## phoP (Two-component response regulator PhoP) in Pseudomonas aeruginosa [Q9I4F9]

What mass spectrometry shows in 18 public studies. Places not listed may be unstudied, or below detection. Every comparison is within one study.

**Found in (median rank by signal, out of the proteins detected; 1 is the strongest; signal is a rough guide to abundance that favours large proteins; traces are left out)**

  pellicle biofilm; #460 of 1800 (1 study)
  cultured cells (Pseudomonas aeruginosa with Pseudomonas phage WCHPA-P1); #730 of 3400 (1 study)
  cultured cells; #660 of 2700 (14 studies, middle half 300 to 1000)
  cultured cells (Pseudomonas aeruginosa with Achromobacter xylosoxidans); #590 of 840 (1 study)
  cultured cells (Pseudomonas aeruginosa with Pseudomonas phage phiKZ); #1200 of 2700 (1 study)
  intracellular in epithelial cells (Pseudomonas aeruginosa with Homo sapiens); #2900 of 4200 (1 study)

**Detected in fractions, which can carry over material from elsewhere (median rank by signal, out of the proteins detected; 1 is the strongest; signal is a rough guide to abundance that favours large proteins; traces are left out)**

  cultured cells, soluble fraction; #330 of 2200 (1 study)

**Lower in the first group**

  Pseudomonas aeruginosa UCBPP-PA14 cells in MOPS minimal medium; 24 h carbon starvation (after nitrogen starvation) vs 48 h nitrogen starvation: 1.5x (n=4)

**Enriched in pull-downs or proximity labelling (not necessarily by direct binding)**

  probe-labelled, biotin-enriched proteins from Pseudomonas aeruginosa PAO1 cells; heme probe IW39 vs DMSO, cells grown in LB medium: 3.9x (n=4)
  probe-labelled, biotin-enriched proteins from Pseudomonas aeruginosa PAO1 cells; heme probe IW39 vs DMSO, cells grown in minimal medium: 3x (n=4)